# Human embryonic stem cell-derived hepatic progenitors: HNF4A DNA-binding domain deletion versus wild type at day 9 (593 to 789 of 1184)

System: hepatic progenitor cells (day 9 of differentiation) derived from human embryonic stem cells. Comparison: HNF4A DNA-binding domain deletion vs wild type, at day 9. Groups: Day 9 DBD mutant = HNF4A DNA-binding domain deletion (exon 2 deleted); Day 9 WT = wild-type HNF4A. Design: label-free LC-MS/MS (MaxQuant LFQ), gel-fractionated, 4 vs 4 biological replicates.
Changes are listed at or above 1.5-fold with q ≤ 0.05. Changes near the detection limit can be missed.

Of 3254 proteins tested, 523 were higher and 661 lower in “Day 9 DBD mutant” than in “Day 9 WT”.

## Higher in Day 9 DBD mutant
NEDD8-activating enzyme E1 catalytic subunit (UBA3) [Q8TBC4]: 1.8×, 4/4 agree; CXXC motif containing zinc binding protein (CZIB) [Q9NWV4]: 1.8×, 4/4 agree; Nucleoredoxin (NXN) [Q6DKJ4]: 1.8×, 4/4 agree; DNA-directed RNA polymerases I and III subunit RPAC2 (POLR1D) [Q9Y2S0]: 1.8×, 4/4 agree; Importin-11 (IPO11) [Q9UI26]: 1.8×, 4/4 agree; Dynein light chain 1, cytoplasmic (DYNLL1) [P63167]: 1.8×, 4/4 agree; Actin-like protein 6A (ACTL6A) [O96019]: 1.8×, 4/4 agree; Tropomodulin-3 (TMOD3) [Q9NYL9]: 1.8×, 4/4 agree; Ral GTPase-activating protein subunit alpha-2 (RALGAPA2) [Q2PPJ7]: 1.8×, 4/4 agree; Protein Niban 2 (NIBAN2) [Q96TA1]: 1.8×, 4/4 agree; Centrosomal protein of 170 kDa (CEP170) [Q5SW79]: 1.8×, 4/4 agree; DNA repair protein RAD50 (RAD50) [Q92878]: 1.8×, 4/4 agree; Cytotoxic granule associated RNA binding protein TIA1 (TIA1) [P31483]: 1.8×, 4/4 agree; Protein arginine N-methyltransferase 1 (PRMT1) [Q99873]: 1.8×, 4/4 agree; NEDD8-activating enzyme E1 regulatory subunit (NAE1) [Q13564]: 1.8×, 4/4 agree; STARD3 N-terminal-like protein (STARD3NL) [O95772]: 1.8×, 4/4 agree; 5'-deoxynucleotidase HDDC2 (HDDC2) [Q7Z4H3]: 1.8×, 4/4 agree; Porphobilinogen deaminase (HMBS) [P08397]: 1.8×, 4/4 agree; Spliceosome associated factor 3, U4/U6 recycling protein (SART3) [Q15020]: 1.8×, 4/4 agree; Triokinase/FMN cyclase (TKFC) [Q3LXA3]: 1.8×, 4/4 agree.
Transcription elongation factor A protein 1 (TCEA1) [P23193]: 1.8×, 4/4 agree; Zinc finger Ran-binding domain-containing protein 2 (ZRANB2) [O95218]: 1.8×, 4/4 agree; Dual specificity mitogen-activated protein kinase kinase 6 (MAP2K6) [P52564]: 1.8×, 4/4 agree; Proteasome assembly chaperone 3 (PSMG3) [Q9BT73]: 1.8×, 4/4 agree; Microtubule-associated protein 4 (MAP4) [P27816]: 1.8×, 4/4 agree; Heterogeneous nuclear ribonucleoprotein L (HNRNPL) [P14866]: 1.8×, 4/4 agree; NEDD8 ubiquitin like modifier (NEDD8) [F8VSA6]: 1.8×, 4/4 agree; MARVEL domain-containing protein 1 (MARVELD1) [Q9BSK0]: 1.8×, 4/4 agree; U6 snRNA-associated Sm-like protein LSm8 (LSM8) [O95777]: 1.8×, 4/4 agree; Putative hydrolase DDAH2 (DDAH2) [O95865]: 1.8×, 4/4 agree; Ras-related protein Rab-17 (RAB17) [Q9H0T7]: 1.8×, 4/4 agree; Phosphoserine aminotransferase (PSAT1) [Q9Y617]: 1.8×, 4/4 agree; LLGL scribble cell polarity complex component 2 (LLGL2) [Q6P1M3]: 1.8×, 4/4 agree; Nuclear cap-binding protein subunit 1 (NCBP1) [Q09161]: 1.7×, 4/4 agree; Pogo transposable element with ZNF domain (POGZ) [Q7Z3K3]: 1.7×, 4/4 agree; FLYWCH family member 2 (FLYWCH2) [Q96CP2]: 1.7×, 4/4 agree; S-methyl-5'-thioadenosine phosphorylase (MTAP) [Q13126]: 1.7×, 4/4 agree; Acidic leucine-rich nuclear phosphoprotein 32 family member B (ANP32B) [Q92688]: 1.7×, 4/4 agree; Inactive tyrosine-protein kinase 7 (PTK7) [Q13308]: 1.7×, 4/4 agree; BPTF-associated chromatin complex component 1 (BACC1) [Q8IXM2]: 1.7×, 4/4 agree.
Nuclear ubiquitous casein and cyclin-dependent kinase substrate 1 (NUCKS1) [Q9H1E3]: 1.7×, 4/4 agree; Ras-related protein Ral-B (RALB) [P11234]: 1.7×, 4/4 agree; Ketimine reductase mu-crystallin (CRYM) [Q14894]: 1.7×, 4/4 agree; Excitatory amino acid transporter 3 (SLC1A1) [P43005]: 1.7×, 4/4 agree; GTP-binding nuclear protein Ran (RAN) [P62826]: 1.7×, 4/4 agree; DNA-directed RNA polymerases I, II, and III subunit RPABC4 (POLR2K) [P53803]: 1.7×, 4/4 agree; Intersectin-1 (ITSN1) [Q15811]: 1.7×, 4/4 agree; Membrane-bound acylglycerophosphatidylinositol O-acyltransferase MBOAT7 (MBOAT7) [Q96N66]: 1.7×, 4/4 agree; Mediator of RNA polymerase II transcription subunit 20 (MED20) [Q9H944]: 1.7×, 4/4 agree; Flavin reductase (NADPH) (BLVRB) [P30043]: 1.7×, 4/4 agree; RNA-binding protein 26 (RBM26) [Q5T8P6]: 1.7×, 4/4 agree; Peptidyl-prolyl cis-trans isomerase NIMA-interacting 1 (PIN1) [Q13526]: 1.7×, 4/4 agree; KH domain-containing, RNA-binding, signal transduction-associated protein 1 (KHDRBS1) [Q07666]: 1.7×, 4/4 agree; F-box only protein 38 (FBXO38) [Q6PIJ6]: 1.7×, 4/4 agree; MOB kinase activator 1A (MOB1A) [Q9H8S9]: 1.7×, 4/4 agree; Ubiquitin-like domain-containing CTD phosphatase 1 (UBLCP1) [Q8WVY7]: 1.7×, 4/4 agree; PSME3-interacting protein (PSME3IP1) [Q9GZU8]: 1.7×, 4/4 agree; Polymerase delta-interacting protein 3 (POLDIP3) [Q9BY77]: 1.7×, 4/4 agree; Cysteine dioxygenase type 1 (CDO1) [Q16878]: 1.7×, 4/4 agree; Ribonuclease H2 subunit C (RNASEH2C) [Q8TDP1]: 1.7×, 4/4 agree.
Oligoribonuclease, mitochondrial (REXO2) [Q9Y3B8]: 1.7×, 4/4 agree; UBX domain-containing protein 7 (UBXN7) [O94888]: 1.7×, 4/4 agree; Tubulin-folding cofactor B (TBCB) [Q99426]: 1.7×, 4/4 agree; Protein SET (SET) [Q01105]: 1.7×, 4/4 agree; Testin (TES) [Q9UGI8]: 1.7×, 4/4 agree; STE20-like serine/threonine-protein kinase (SLK) [Q9H2G2]: 1.7×, 4/4 agree; RAB11-binding protein RELCH (RELCH) [Q9P260]: 1.7×, 4/4 agree; Tubulin-specific chaperone C (TBCC) [Q15814]: 1.7×, 4/4 agree; BRCA2 and CDKN1A-interacting protein (BCCIP) [Q9P287]: 1.7×, 4/4 agree; Glutathione S-transferase Mu 2 (GSTM2) [P28161]: 1.7×, 4/4 agree; NAD kinase 2, mitochondrial (NADK2) [Q4G0N4]: 1.7×, 4/4 agree; Amino acid transporter heavy chain SLC3A2 (SLC3A2) [P08195]: 1.7×, 4/4 agree; Podocalyxin (PODXL) [O00592]: 1.7×, 4/4 agree; Cellular retinoic acid-binding protein 2 (CRABP2) [P29373]: 1.7×, 4/4 agree; Uridine phosphorylase 1 (UPP1) [Q16831]: 1.7×, 4/4 agree; Protein unc-45 homolog A (UNC45A) [Q9H3U1]: 1.7×, 4/4 agree; Bcl2-associated agonist of cell death (BAD) [Q92934]: 1.7×, 4/4 agree; Phosphoribosyltransferase domain-containing protein 1 (PRTFDC1) [Q9NRG1]: 1.7×, 4/4 agree; Protein DPCD (DPCD) [Q9BVM2]: 1.7×, 4/4 agree; Damage-control phosphatase ARMT1 (ARMT1) [Q9H993]: 1.7×, 4/4 agree.
Apoptosis inhibitor 5 (API5) [Q9BZZ5]: 1.7×, 4/4 agree; NPC intracellular cholesterol transporter 2 (NPC2) [P61916]: 1.7×, 4/4 agree; Cofilin-1 (CFL1) [P23528]: 1.7×, 4/4 agree; Axin interactor, dorsalization-associated protein (AIDA) [Q96BJ3]: 1.7×, 4/4 agree; 17S U2 SnRNP complex component HTATSF1 (HTATSF1) [O43719]: 1.7×, 4/4 agree; Obg-like ATPase 1 (OLA1) [Q9NTK5]: 1.7×, 4/4 agree; Phosphatidylinositol 5-phosphate 4-kinase type-2 gamma (PIP4K2C) [Q8TBX8]: 1.7×, 4/4 agree; Protein Hikeshi (HIKESHI) [Q53FT3]: 1.7×, 4/4 agree; Replication protein A 32 kDa subunit (RPA2) [P15927]: 1.7×, 4/4 agree; Adapter SH3BGRL (SH3BGRL) [O75368]: 1.7×, 4/4 agree; Matrix metalloproteinase-14 (MMP14) [P50281]: 1.7×, 4/4 agree; ADP-ribosylation factor-like protein 2-binding protein (ARL2BP) [Q9Y2Y0]: 1.7×, 4/4 agree; Soluble lamin-associated protein of 75 kDa (FAM169A) [Q9Y6X4]: 1.7×, 4/4 agree; Nuclear receptor 2C2-associated protein (NR2C2AP) [Q86WQ0]: 1.7×, 4/4 agree; Histone H3.3 (H3-3A/H3C1/H3-4/…) [P84243]: 1.7×, 4/4 agree; Hepatoma-derived growth factor (HDGF) [P51858]: 1.7×, 4/4 agree; Sugar phosphate exchanger 3 (SLC37A3) [Q8NCC5]: 1.7×, 3/3 agree; Cytosolic non-specific dipeptidase (CNDP2) [Q96KP4]: 1.7×, 4/4 agree; Far upstream element-binding protein 1 (FUBP1) [Q96AE4]: 1.7×, 4/4 agree.

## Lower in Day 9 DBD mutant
Glucosidase 2 subunit beta (PRKCSH) [P14314]: 2.1×, 4/4 agree; NADH dehydrogenase [ubiquinone] 1 beta subcomplex subunit 6 (NDUFB6) [O95139]: 2.1×, 2/2 agree; Protein SCO1 homolog, mitochondrial (SCO1) [O75880]: 2×, 4/4 agree; Mitochondrial-processing peptidase subunit alpha (PMPCA) [Q10713]: 2×, 4/4 agree; Serum paraoxonase/arylesterase 2 (PON2) [Q15165]: 2×, 4/4 agree; Melanoma inhibitory activity protein 2 (MIA2) [Q96PC5]: 2×, 4/4 agree; Protein SEC13 homolog (SEC13) [P55735]: 2×, 4/4 agree; Armadillo repeat-containing protein 1 (ARMC1) [Q9NVT9]: 2×, 4/4 agree; Inhibitor of nuclear factor kappa-B kinase-interacting protein (IKBIP) [Q70UQ0]: 2×, 3/3 agree; Serine hydrolase BPHL (BPHL) [Q86WA6]: 2×, 4/4 agree; Protein transport protein Sec24A (SEC24A) [O95486]: 2×, 4/4 agree; Coatomer subunit gamma-1 (COPG1) [Q9Y678]: 2×, 4/4 agree; Very-long-chain enoyl-CoA reductase (TECR) [Q9NZ01]: 2×, 4/4 agree; Protein FAM3C (FAM3C) [Q92520]: 2×, 4/4 agree; ATP synthase F(1) complex subunit gamma, mitochondrial (ATP5F1C) [P36542]: 2×, 4/4 agree; 5-formyltetrahydrofolate cyclo-ligase (MTHFS) [P49914]: 2×, 4/4 agree; Protein disulfide-isomerase A6 (PDIA6) [Q15084]: 2×, 4/4 agree; Importin subunit alpha-1 (KPNA2) [P52292]: 2×, 4/4 agree; Large ribosomal subunit protein bL17m (MRPL17) [Q9NRX2]: 2×, 4/4 agree; Wolframin (WFS1) [O76024]: 2×, 3/3 agree; Calcium/calmodulin-dependent protein kinase type II subunit delta (CAMK2D) [Q13557]: 2×, 4/4 agree; Golgi integral membrane protein 4 (GOLIM4) [O00461]: 2×, 4/4 agree; Cytosolic arginine sensor for mTORC1 subunit 1 (CASTOR1) [Q8WTX7]: 2×, 4/4 agree.
Superoxide dismutase [Mn], mitochondrial (SOD2) [P04179]: 2×, 4/4 agree; NADH dehydrogenase [ubiquinone] 1 alpha subcomplex subunit 2 (NDUFA2) [O43678]: 2×, 4/4 agree; Rab GTPase-activating protein 1-like (RABGAP1L) [Q5R372]: 2×, 2/2 agree; Ethanolamine-phosphate cytidylyltransferase (PCYT2) [Q99447]: 2×, 4/4 agree; V-type proton ATPase subunit E 1 (ATP6V1E1) [P36543]: 2×, 4/4 agree; Enoyl-CoA hydratase, mitochondrial (ECHS1) [P30084]: 2×, 4/4 agree; Neutral alpha-glucosidase AB (GANAB) [Q14697]: 2×, 4/4 agree; Beta-1,4-galactosyltransferase 1 (B4GALT1) [P15291]: 2×, 4/4 agree; Desumoylating isopeptidase 1 (DESI1) [Q6ICB0]: 2×, 4/4 agree; LRP chaperone MESD (MESD) [Q14696]: 2×, 4/4 agree; Retinol dehydrogenase 13 (RDH13) [Q8NBN7]: 1.9×, 4/4 agree; Ras-related protein Rab-18 (RAB18) [Q9NP72]: 1.9×, 4/4 agree; Ubiquitin conjugation factor E4 A (UBE4A) [Q14139]: 1.9×, 4/4 agree; NADH dehydrogenase [ubiquinone] 1 alpha subcomplex assembly factor 4 (NDUFAF4) [Q9P032]: 1.9×, 3/3 agree; Large ribosomal subunit protein uL29m (MRPL47) [Q9HD33]: 1.9×, 4/4 agree; Tubulin beta-4A chain (TUBB4A) [P04350]: 1.9×, 4/4 agree; Golgi-associated PDZ and coiled-coil motif-containing protein (GOPC) [Q9HD26]: 1.9×, 4/4 agree; Dihydrolipoyllysine-residue acetyltransferase component of pyruvate dehydrogenase complex, mitochondrial (DLAT) [P10515]: 1.9×, 4/4 agree; Calnexin (CANX) [P27824]: 1.9×, 4/4 agree; CAP-Gly domain-containing linker protein 1 (CLIP1) [P30622]: 1.9×, 4/4 agree; Cytochrome c oxidase subunit 4 isoform 1, mitochondrial (COX4I1) [P13073]: 1.9×, 4/4 agree; Mitochondrial calcium uniporter regulator 1 (MCUR1) [Q96AQ8]: 1.9×, 4/4 agree; ATP synthase F(1) complex subunit beta, mitochondrial (ATP5F1B) [P06576]: 1.9×, 4/4 agree.
NADH dehydrogenase [ubiquinone] 1 alpha subcomplex subunit 9, mitochondrial (NDUFA9) [Q16795]: 1.9×, 4/4 agree; Cellular retinoic acid-binding protein 1 (CRABP1) [P29762]: 1.9×, 4/4 agree; Stromal interaction molecule 1 (STIM1) [Q13586]: 1.9×, 4/4 agree; Glycogenin-2 (GYG2) [O15488]: 1.9×, 3/3 agree; Delta-1-pyrroline-5-carboxylate synthase (ALDH18A1) [P54886]: 1.9×, 4/4 agree; Ras-related protein Rap-1b (RAP1B/RAP1BL) [P61224]: 1.9×, 4/4 agree; Mesencephalic astrocyte-derived neurotrophic factor (MANF) [P55145]: 1.9×, 4/4 agree; Serine/arginine-rich splicing factor 2 (SRSF2) [Q01130]: 1.9×, 4/4 agree; Electron transfer flavoprotein-ubiquinone oxidoreductase, mitochondrial (ETFDH) [Q16134]: 1.9×, 3/3 agree; Large ribosomal subunit protein uL15m (MRPL15) [Q9P015]: 1.9×, 4/4 agree; UTP--glucose-1-phosphate uridylyltransferase (UGP2) [Q16851]: 1.9×, 4/4 agree; Acetyl-CoA acetyltransferase, mitochondrial (ACAT1) [P24752]: 1.9×, 4/4 agree; Immediate early response 3-interacting protein 1 (IER3IP1) [Q9Y5U9]: 1.9×, 3/3 agree; Solute carrier family 35 member E1 (SLC35E1) [Q96K37]: 1.9×, 4/4 agree; Cytochrome b5 (CYB5A) [P00167]: 1.9×, 4/4 agree; Disintegrin and metalloproteinase domain-containing protein 9 (ADAM9) [Q13443]: 1.9×, 3/3 agree; Mitogen-activated protein kinase 1 (MAPK1) [P28482]: 1.9×, 4/4 agree; Protein Hook homolog 3 (HOOK3) [Q86VS8]: 1.9×, 4/4 agree; Ectonucleotide pyrophosphatase/phosphodiesterase family member 1 (ENPP1) [P22413]: 1.9×, 4/4 agree; Torsin-1A-interacting protein 2 (TOR1AIP2) [Q8NFQ8]: 1.9×, 4/4 agree; Leucine-rich repeat-containing protein 59 (LRRC59) [Q96AG4]: 1.9×, 4/4 agree; ATP synthase F(1) complex subunit alpha, mitochondrial (ATP5F1A) [P25705]: 1.9×, 4/4 agree; ATP synthase peripheral stalk subunit OSCP, mitochondrial (ATP5PO) [P48047]: 1.9×, 4/4 agree.
Glutathione S-transferase A2 (GSTA2) [P09210]: 1.9×, 4/4 agree; Ceramide synthase 2 (CERS2) [Q96G23]: 1.9×, 4/4 agree; 3-hydroxyacyl-CoA dehydrogenase type-2 (HSD17B10) [Q99714]: 1.9×, 4/4 agree; Signal recognition particle receptor subunit beta (SRPRB) [Q9Y5M8]: 1.9×, 4/4 agree; RNA-binding protein 3 (RBM3) [P98179]: 1.9×, 4/4 agree; m-AAA protease-interacting protein 1, mitochondrial (MAIP1) [Q8WWC4]: 1.9×, 4/4 agree; NADH dehydrogenase [ubiquinone] iron-sulfur protein 2, mitochondrial (NDUFS2) [O75306]: 1.9×, 3/3 agree; Protein S100-A6 (S100A6) [P06703]: 1.9×, 4/4 agree; 2-hydroxyacyl-CoA lyase 1 (HACL1) [Q9UJ83]: 1.9×, 4/4 agree; ATP synthase F(0) complex subunit f, mitochondrial (ATP5MF) [P56134]: 1.9×, 4/4 agree; ATPase inhibitor, mitochondrial (ATP5IF1) [Q9UII2]: 1.9×, 4/4 agree; Calreticulin (CALR) [P27797]: 1.9×, 4/4 agree; Isocitrate dehydrogenase [NAD] subunit beta, mitochondrial (IDH3B) [O43837]: 1.8×, 4/4 agree; BAG family molecular chaperone regulator 2 (BAG2) [O95816]: 1.8×, 2/2 agree; Vimentin (VIM) [P08670]: 1.8×, 4/4 agree; Protein LYRIC (MTDH) [Q86UE4]: 1.8×, 2/2 agree; Alpha-ketoglutarate dehydrogenase component 4 (KGD4) [P82909]: 1.8×, 4/4 agree; Large ribosomal subunit protein uL4m (MRPL4) [Q9BYD3]: 1.8×, 4/4 agree; Ras-related protein Rab-32 (RAB32) [Q13637]: 1.8×, 2/2 agree; UPF0598 protein C8orf82 (C8orf82) [Q6P1X6]: 1.8×, 2/2 agree; Protein DDI1 homolog 2 (DDI2) [Q5TDH0]: 1.8×, 3/3 agree; Talin-1 (TLN1) [Q9Y490]: 1.8×, 4/4 agree; Xaa-Pro aminopeptidase 1 (XPNPEP1) [Q9NQW7]: 1.8×, 4/4 agree.
Broad substrate specificity ATP-binding cassette transporter ABCG2 (ABCG2) [Q9UNQ0]: 1.8×, 2/2 agree; DnaJ homolog subfamily B member 11 (DNAJB11) [Q9UBS4]: 1.8×, 4/4 agree; Leucine-rich repeat-containing protein 1 (LRRC1) [Q9BTT6]: 1.8×, 4/4 agree; Choline/ethanolamine transporter FLVCR1 (FLVCR1) [Q9Y5Y0]: 1.8×, 4/4 agree; Large ribosomal subunit protein mL46 (MRPL46) [Q9H2W6]: 1.8×, 4/4 agree; Peptidyl-prolyl cis-trans isomerase B (PPIB) [P23284]: 1.8×, 4/4 agree.